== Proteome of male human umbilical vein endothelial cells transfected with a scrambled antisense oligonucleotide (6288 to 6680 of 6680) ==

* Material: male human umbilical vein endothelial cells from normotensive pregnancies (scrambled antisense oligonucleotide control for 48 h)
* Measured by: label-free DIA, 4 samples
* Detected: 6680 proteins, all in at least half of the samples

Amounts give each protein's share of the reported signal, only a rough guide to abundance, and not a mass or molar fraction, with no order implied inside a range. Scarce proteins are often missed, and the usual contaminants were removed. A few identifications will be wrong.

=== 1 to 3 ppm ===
Acyl-CoA dehydrogenase family member 10 (ACAD10); Acetyl-coenzyme A synthetase 2-like, mitochondrial (ACSS1); Acylphosphatase-2 (ACYP2); Manganese-dependent ADP-ribose/CDP-alcohol diphosphatase (ADPRM); Aryl hydrocarbon receptor (AHR); Succinate-semialdehyde dehydrogenase, mitochondrial (ALDH5A1); Activating molecule in BECN1-regulated autophagy protein 1 (AMBRA1); Nuclear protein AMMECR1 (AMMECR1); Alpha-amylase 1B (AMY1B/AMY1C/AMY1A); AP-4 complex subunit epsilon-1 (AP4E1); AP-5 complex subunit beta-1 (AP5B1); DNA dC->dU-editing enzyme APOBEC-3B (APOBEC3B); AT-rich interactive domain-containing protein 4B (ARID4B); Aryl hydrocarbon receptor nuclear translocator (ARNT); Asparagine synthetase domain-containing protein 1 (ASNSD1); Putative Polycomb group protein ASXL2 (ASXL2); Autophagy-related protein 2 homolog B (ATG2B); Atrophin-1 (ATN1); Polyamine-transporting ATPase 13A3 (ATP13A3); Ataxin-1-like (ATXN1L); Beta-1,4-glucuronyltransferase 1 (B4GAT1).
HMG box transcription factor BBX (BBX); BCAS3 microtubule associated cell migration factor (BCAS3); BMP-2-inducible protein kinase (BMP2K); Bromodomain-containing protein 3 (BRD3); Seipin (BSCL2); BTB/POZ domain-containing protein 10 (BTBD10); BTB/POZ domain-containing protein 9 (BTBD9); UPF0547 protein C16orf87 (C16orf87); Uncharacterized protein C1orf122 (C1orf122); UPF0688 protein C1orf174 (C1orf174); C2 domain-containing protein 2 (C2CD2); Mitochondrial protein C2orf69 (C2orf69); Calpain-15 (CAPN15); Coiled-coil domain-containing protein 117 (CCDC117); Cyclin-A2 (CCNA2); Codanin-1 (CDAN1); Major centromere autoantigen B (CENPB); Centrosomal protein of 170 kDa protein B (CEP170B); Centrosome-associated protein 350 (CEP350); Centrosomal protein of 78 kDa (CEP78); Ceramide kinase (CERK).
CDGSH iron-sulfur domain-containing protein 3, mitochondrial (CISD3); Calmin (CLMN); Calsyntenin-1 (CLSTN1); CCR4-NOT transcription complex subunit 8 (CNOT8); Cartilage oligomeric matrix protein (COMP); 2-methoxy-6-polyprenyl-1,4-benzoquinol methylase, mitochondrial (COQ5); Atypical kinase COQ8B, mitochondrial (COQ8B); Coronin-1A (CORO1A); Carboxypeptidase N catalytic chain (CPN1); CREB-regulated transcription coactivator 3 (CRTC3); Homeobox protein cut-like 1 (CUX1); Pre-mRNA-splicing factor CWC25 homolog (CWC25); C-X-C motif chemokine 11 (CXCL11); CXXC-type zinc finger protein 1 (CXXC1); Ubiquitin carboxyl-terminal hydrolase CYLD (CYLD); Cytohesin-2 (CYTH2); DALR anticodon-binding domain-containing protein 3 (DALRD3); DDB1- and CUL4-associated factor 10 (DCAF10); DENN domain-containing protein 4B (DENND4B); Distal membrane-arm assembly complex protein 2 (DMAC2); DnaJ homolog subfamily A member 4 (DNAJA4).
Docking protein 1 (DOK1); Dipeptidyl peptidase 4 (DPP4); Protein C-mannosyl-transferase DPY19L3 (DPY19L3); Dihydropyrimidinase-related protein 4 (DPYSL4); tRNA-uridine aminocarboxypropyltransferase 1 (DTWD1); RNA/RNP complex-1-interacting phosphatase (DUSP11); Dual specificity protein phosphatase 4 (DUSP4); Segment polarity protein dishevelled homolog DVL-1 (DVL1/DVL1P1); Segment polarity protein dishevelled homolog DVL-3 (DVL3); Protein-lysine N-methyltransferase EEF2KMT (EEF2KMT); Eukaryotic translation initiation factor 4E transporter (EIF4ENIF1); Endosome/lysosome-associated apoptosis and autophagy regulator family member 2 (ELAPOR2); ER membrane protein complex subunit 9 (EMC9); Epidermal growth factor receptor kinase substrate 8 (EPS8); Receptor tyrosine-protein kinase erbB-2 (ERBB2); DNA excision repair protein ERCC-5 (ERCC5); DNA excision repair protein ERCC-8 (ERCC8); Glutamate-rich protein 1 (ERICH1); Serine/threonine-protein kinase/endoribonuclease IRE1 (ERN1); Splicing factor ESS-2 homolog (ESS2); Ecotropic viral integration site 5 protein homolog (EVI5).
Exostosin-like 3 (EXTL3); Proteinase-activated receptor 1 (F2R); Serine protease FAM111B (FAM111B); Protein FAM32A (FAM32A); F-box DNA helicase 1 (FBH1); Tyrosine-protein kinase Fer (FER); Ferry endosomal RAB5 effector complex subunit 3 (FERRY3); Fibroblast growth factor receptor 1 (FGFR1); Fibromodulin (FMOD); FERM domain-containing protein 6 (FRMD6); Gamma-aminobutyric acid receptor-associated protein-like 1 (GABARAPL1); GAS2-like protein 1 (GAS2L1); GTP cyclohydrolase 1 (GCH1); Glycerophosphodiester phosphodiesterase 1 (GDE1); Guided entry of tail-anchored proteins factor 1 (GET1); GTPase IMAP family member 2 (GIMAP2); DNA replication complex GINS protein PSF1 (GINS1); Glycerol kinase (GK); GEM-interacting protein (GMIP); Glycerol-3-phosphate acyltransferase 4 (GPAT4); G protein-regulated inducer of neurite outgrowth 1 (GPRIN1).
Glutathione S-transferase C-terminal domain-containing protein (GSTCD); GTP-binding protein 8 (GTPBP8); Host cell factor 2 (HCFC2); Headcase protein homolog (HECA); Probable E3 ubiquitin-protein ligase HECTD4 (HECTD4); Hexosaminidase D (HEXD); Homer protein homolog 1 (HOMER1); Homeobox protein Hox-A5 (HOXA5); Homeobox protein Hox-B4 (HOXB4); Voltage-gated hydrogen channel 1 (HVCN1); Intraflagellar transport protein 140 homolog (IFT140); Intraflagellar transport protein 46 homolog (IFT46); Intraflagellar transport protein 81 homolog (IFT81); Interleukin-18 receptor 1 (IL18R1); Interleukin-33 (IL33); Inositol polyphosphate-5-phosphatase A (INPP5A); IQ calmodulin-binding motif-containing protein 1 (IQCB1); Tyrosine-protein kinase JAK2 (JAK2); Kelch repeat and BTB domain-containing protein 6 (KBTBD6); Lysine-specific demethylase 4A (KDM4A); Bifunctional peptidase and arginyl-hydroxylase JMJD5 (KDM8).
Kinesin-like protein KIF7 (KIF7); Krueppel-like factor 16 (KLF16); Kelch-like protein 12 (KLHL12); Kelch-like protein 6 (KLHL6); Histone-lysine N-methyltransferase 2A (KMT2A); Histone-lysine N-methyltransferase 2D (KMT2D); LIM domain-containing protein 2 (LIMD2); G-protein coupled receptor-associated protein LMBRD2 (LMBRD2); Protein-lysine 6-oxidase (LOX); Leupaxin (LPXN); Leucine-rich melanocyte differentiation-associated protein (LRMDA); Volume-regulated anion channel subunit LRRC8B (LRRC8B); Tumor necrosis factor receptor superfamily member 3 (LTBR); Dual specificity mitogen-activated protein kinase kinase 6 (MAP2K6); Mitogen-activated protein kinase kinase kinase 3 (MAP3K3); Mitogen-activated protein kinase 7 (MAPK7); Methylmalonyl-CoA epimerase, mitochondrial (MCEE); Histone-lysine N-methyltransferase MECOM (MECOM); Mediator of RNA polymerase II transcription subunit 22 (MED22); Mediator of RNA polymerase II transcription subunit 9 (MED9); Beta-1,3-N-acetylglucosaminyltransferase manic fringe (MFNG).
Molybdate-anion transporter (MFSD5); Alpha-1,6-mannosylglycoprotein 6-beta-N-acetylglucosaminyltransferase A (MGAT5); E3 ubiquitin-protein ligase MGRN1 (MGRN1); E3 ubiquitin-protein ligase Midline-1 (MID1); Mitochondrial fission regulator 1 (MTFR1); Myopalladin (MYPN); N-alpha-acetyltransferase 80 (NAA80); NGFI-A-binding protein 2 (NAB2); Next to BRCA1 gene 1 protein (NBR1); Nuclear receptor coactivator 4 (NCOA4); NADH dehydrogenase [ubiquinone] 1 beta subcomplex subunit 7 (NDUFB7); Endonuclease 8-like 2 (NEIL2); Serine/threonine-protein kinase Nek1 (NEK1); Neuralized-like protein 4 (NEURL4); Nuclear factor of activated T-cells 5 (NFAT5); Non-homologous end-joining factor 1 (NHEJ1); NACHT, LRR and PYD domains-containing protein 2 (NLRP2); Nocturnin (NOCT); Nephrocystin-3 (NPHP3); Nuclear receptor subfamily 2 group C member 2 (NR2C2); Pro-neuregulin-1, membrane-bound isoform (NRG1).
Nurim (NRM); Neurotrimin (NTM); 8-oxo-dGDP phosphatase NUDT18 (NUDT18); ORC ubiquitin ligase 1 (OBI1); Oxysterol-binding protein-related protein 7 (OSBPL7); Protocadherin-7 (PCDH7); 3',5'-cyclic-AMP phosphodiesterase 4B (PDE4B); All trans-polyprenyl-diphosphate synthase PDSS1 (PDSS1); Polyhomeotic-like protein 3 (PHC3); PHD finger protein 10 (PHF10); Histone lysine demethylase PHF8 (PHF8); PHD and RING finger domain-containing protein 1 (PHRF1); 5-phosphohydroxy-L-lysine phospho-lyase (PHYKPL); E3 SUMO-protein ligase PIAS4 (PIAS4); Phosphatidylinositol 4,5-bisphosphate 3-kinase catalytic subunit beta isoform (PIK3CB); Serine/threonine-protein kinase N3 (PKN3); Plakophilin-4 (PKP4); Plexin-A1 (PLXNA1); Plexin-A4 (PLXNA4); Probable thioesterase PNKD (PNKD); Paraneoplastic antigen Ma1 (PNMA1).
Pogo transposable element with KRAB domain (POGK); DNA polymerase delta subunit 4 (POLD4); Ribonuclease P/MRP protein subunit POP5 (POP5); Pancreatic progenitor cell differentiation and proliferation factor (PPDPF); cGMP-dependent protein kinase 1 (PRKG1); Protein prune homolog 2 (PRUNE2); Protein tyrosine phosphatase type IVA 1 (PTP4A1); PX domain-containing protein kinase-like protein (PXK); Peroxisomal membrane protein 2 (PXMP2); R3H domain-containing protein 1 (R3HDM1); R3H domain-containing protein 2 (R3HDM2); Rac GTPase-activating protein 1 (RACGAP1); Rap guanine nucleotide exchange factor 2 (RAPGEF2); Ras GTPase-activating protein 2 (RASA2); Putative ribosome-binding factor A, mitochondrial (RBFA); RNA-binding protein 4B (RBM4B); DNA-binding protein RFX5 (RFX5); Repulsive guidance molecule B (RGMB); Ras and Rab interactor-like protein (RINL); E3 ubiquitin-protein ligase RNF166 (RNF166); E3 ubiquitin-protein ligase RNF167 (RNF167).
E3 ubiquitin-protein ligase RNF169 (RNF169); E3 ubiquitin-protein ligase NRDP1 (RNF41); Ribosomal protein S6 kinase alpha-5 (RPS6KA5); RNA pseudouridylate synthase domain-containing protein 1 (RPUSD1); Ribosomal RNA processing protein 36 homolog (RRP36); Protein S100-A8 (S100A8); Protein SCAI (SCAI); Selenoprotein W (SELENOW); Septin-5 (SEPTIN5); Histone-lysine N-methyltransferase SETMAR (SETMAR); SH3 and PX domain-containing protein 2A (SH3PXD2A); Signal-induced proliferation-associated 1-like protein 3 (SIPA1L3); S-phase kinase-associated protein 2 (SKP2); Solute carrier family 12 member 6 (SLC12A6); Mitochondrial carnitine/acylcarnitine carrier protein (SLC25A20); Sodium-independent sulfate anion transporter (SLC26A11); Solute carrier family 35 member F2 (SLC35F2); Pre-mRNA-splicing factor SLU7 (SLU7); SWI/SNF-related matrix-associated actin-dependent regulator of chromatin subfamily A member 2 (SMARCA2); Sorting nexin-19 (SNX19); Sorting nexin-21 (SNX21).
Transcription factor SOX-17 (SOX17); Protein sprouty homolog 4 (SPRY4); StAR-related lipid transfer protein 4 (STARD4); Surfeit locus protein 1 (SURF1); Pre-mRNA-splicing factor SYF2 (SYF2); Synaptotagmin-11 (SYT11); Tumor-associated calcium signal transducer 2 (TACSTD2); Transcription initiation factor TFIID subunit 12 (TAF12); TATA box-binding protein-associated factor RNA polymerase I subunit C (TAF1C); Transcription initiation factor TFIID subunit 4 (TAF4); TAF5-like RNA polymerase II p300/CBP-associated factor-associated factor 65 kDa subunit 5L (TAF5L); Deoxyribonuclease TATDN3 (TATDN3); TBC1 domain family member 1 (TBC1D1); TBC1 domain family member 10A (TBC1D10A); TBC domain-containing protein kinase-like protein (TBCK); Transcription factor E2-alpha (TCF3); Transcription factor E3 (TFE3); 52 kDa repressor of the inhibitor of the protein kinase (THAP12); Mitochondrial import inner membrane translocase subunit Tim29 (TIMM29); Thymidine kinase 2, mitochondrial (TK2); Transducin-like enhancer protein 1 (TLE1).
Transmembrane protein 102 (TMEM102); Transmembrane protein 120A (TMEM120A); Transmembrane protein 223 (TMEM223); Transmembrane protein 98 (TMEM98); Mitochondrial import receptor subunit TOM6 homolog (TOMM6); tRNA (cytosine(38)-C(5))-methyltransferase (TRDMT1); Tripartite motif-containing protein 44 (TRIM44); tRNA (uracil-5-)-methyltransferase homolog B (TRMT2B); tRNA (adenine(58)-N(1))-methyltransferase, mitochondrial (TRMT61B); Pseudouridylate synthase TRUB2, mitochondrial (TRUB2); Tetratricopeptide repeat protein 39C (TTC39C); Gamma-tubulin complex component 5 (TUBGCP5); Tumor suppressor candidate gene 1 protein (TUSC1); Terminal uridylyltransferase 4 (TUT4); NEDD8-conjugating enzyme UBE2F (UBE2F); Ubinuclein-1 (UBN1); Ubiquitin domain-containing protein 1 (UBTD1); RING finger protein unkempt homolog (UNK); Uracil phosphoribosyltransferase homolog (UPRT); Upstream stimulatory factor 1 (USF1); Ubiquitin carboxyl-terminal hydrolase 32 (USP32).
Actin-binding protein WASF3 (WASF3); WD repeat-containing protein 19 (WDR19); WD repeat-containing protein 35 (WDR35); WD repeat domain phosphoinositide-interacting protein 4 (WDR45); WD repeat-containing protein 76 (WDR76); WD repeat-containing protein 81 (WDR81); Protein WWC2 (WWC2); Protein YAE1 homolog (YAE1); E3 SUMO-protein ligase ZBED1 (ZBED1); Probable ribonuclease ZC3H12C (ZC3H12C); AN1-type zinc finger protein 5 (ZFAND5); Zinc finger C3H1 domain-containing protein (ZFC3H1); Zinc finger FYVE domain-containing protein 9 (ZFYVE9); Zinc finger matrin-type protein 2 (ZMAT2); Zinc finger MYND domain-containing protein 11 (ZMYND11); Zinc finger protein 143 (ZNF143); Zinc finger protein 277 (ZNF277); Zinc finger protein 316 (ZNF316); Zinc finger protein 318 (ZNF318); E3 SUMO-protein ligase ZNF451 (ZNF451); Zinc finger protein 609 (ZNF609).
Zinc finger protein 768 (ZNF768).

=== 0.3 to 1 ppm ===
Broad substrate specificity ATP-binding cassette transporter ABCG2 (ABCG2); (Lyso)-N-acylphosphatidylethanolamine lipase (ABHD4); Activin receptor type-1 (ACVR1); ADAMTS-like protein 1 (ADAMTSL1); Adipocyte enhancer-binding protein 1 (AEBP1); Type-1 angiotensin II receptor-associated protein (AGTRAP); Angiopoietin-related protein 4 (ANGPTL4); Ankyrin repeat domain-containing protein 40 (ANKRD40); AP-5 complex subunit sigma-1 (AP5S1); B-cell CLL/lymphoma 9-like protein (BCL9L); Bone morphogenetic protein 6 (BMP6); Peregrin (BRPF1); Mitotic checkpoint serine/threonine-protein kinase BUB1 (BUB1); Uncharacterized protein C19orf47 (C19orf47); Calcium homeostasis modulator protein 5 (CALHM5); Coiled-coil domain-containing protein 85C (CCDC85C); Cell division cycle-associated 7-like protein (CDCA7L); Borealin (CDCA8); Cyclic GMP-AMP synthase (CGAS); Claudin domain-containing protein 1 (CLDND1); Dual specificity protein kinase CLK2 (CLK2); Coordinator of PRMT5 and differentiation stimulator (COPRS); Cysteine-rich PDZ-binding protein (CRIPT); Chondroitin sulfate N-acetylgalactosaminyltransferase 1 (CSGALNACT1); Ephrin-B2 (EFNB2); BRCA2-interacting transcriptional repressor EMSY (EMSY); Protein FAM219A (FAM219A).
Protein FAM8A1 (FAM8A1); F-box only protein 17 (FBXO17); Acyl-coenzyme A diphosphatase FITM2 (FITM2); PDZ domain-containing protein GIPC2 (GIPC2); Glutaredoxin-2, mitochondrial (GLRX2); G patch domain-containing protein 2 (GPATCH2); G-protein coupled receptor-associated sorting protein 2 (GPRASP2); Heparan-alpha-glucosaminide N-acetyltransferase (HGSNAT); Inner centromere protein (INCENP); Importin-13 (IPO13); Interleukin-1 receptor-associated kinase 3 (IRAK3); JmjC domain-containing protein 8 (JMJD8); Transcription factor JunD (JUND); Lysine-specific demethylase 4B (KDM4B); Protein lin-7 homolog A (LIN7A); Prolow-density lipoprotein receptor-related protein 1 (LRP1); Microtubule-associated protein 1A (MAP1A); MAP kinase-activated protein kinase 5 (MAPKAPK5); Mediator of RNA polymerase II transcription subunit 13 (MED13); RNA-binding E3 ubiquitin-protein ligase MEX3C (MEX3C); MLX-interacting protein (MLXIP); M-phase-specific PLK1-interacting protein (MPLKIP); NADH-ubiquinone oxidoreductase chain 4 (MT-ND4); Neurobeachin (NBEA); Condensin-2 complex subunit H2 (NCAPH2); Neuroligin-4, X-linked (NLGN4X/NLGN4Y); Neurogenic locus notch homolog protein 4 (NOTCH4).
Glucocorticoid receptor (NR3C1); Oxysterol-binding protein 2 (OSBP2); Oxidoreductase NAD-binding domain-containing protein 1 (OXNAD1); GPI ethanolamine phosphate transferase 1 (PIGN); E3 ubiquitin-protein ligase Praja-1 (PJA1); Polycystin-2 (PKD2); Arginine/serine-rich protein PNISR (PNISR); Patatin-like phospholipase domain-containing protein 2 (PNPLA2); DNA-directed RNA polymerases I, II, and III subunit RPABC4 (POLR2K); Protein O-mannosyl-transferase 1 (POMT1); Apoptosis-stimulating of p53 protein 1 (PPP1R13B); RB1-inducible coiled-coil protein 1 (RB1CC1); RNA-binding protein 24 (RBM24/RBM38); RNA-binding region-containing protein 3 (RNPC3); Receptor-transporting protein 4 (RTP4); Serine/threonine-protein kinase SIK3 (SIK3); Sodium-dependent phosphate transporter 2 (SLC20A2); Cationic amino acid transporter 2 (SLC7A2); Sorting nexin-14 (SNX14); Sorting nexin-33 (SNX33); Spindlin interactor and repressor of chromatin-binding protein (SPINDOC); Store-operated calcium entry regulator STIMATE (STIMATE); Transcriptional adapter 1 (TADA1); Testis-expressed protein 2 (TEX2); Thrombospondin-4 (THBS4); TLC domain-containing protein 3A (TLCD3A); Tumor necrosis factor receptor superfamily member 10C (TNFRSF10C).
TNF receptor-associated factor 5 (TRAF5); E3 ubiquitin-protein ligase TRIM11 (TRIM11); Dolichyl-diphosphooligosaccharide--protein glycosyltransferase subunit TUSC3 (TUSC3); Uracil-DNA glycosylase (UNG); NEDD4-like E3 ubiquitin-protein ligase WWP2 (WWP2); Ubiquitin thioesterase OTU1 (YOD1); Zinc finger CCHC domain-containing protein 17 (ZCCHC17); Abscission/NoCut checkpoint regulator (ZFYVE19); Zinc finger MYM-type protein 3 (ZMYM3); Zinc finger protein OZF (ZNF146); Zinc finger protein 521 (ZNF521).

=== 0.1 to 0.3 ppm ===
Protein bicaudal D homolog 1 (BICD1); Mitogen-activated protein kinase kinase kinase kinase 3 (MAP4K3); Protocadherin-12 (PCDH12); Large neutral amino acids transporter small subunit 4 (SLC43A2); Vascular endothelial zinc finger 1 (VEZF1); Zinc finger and BTB domain-containing protein 11 (ZBTB11).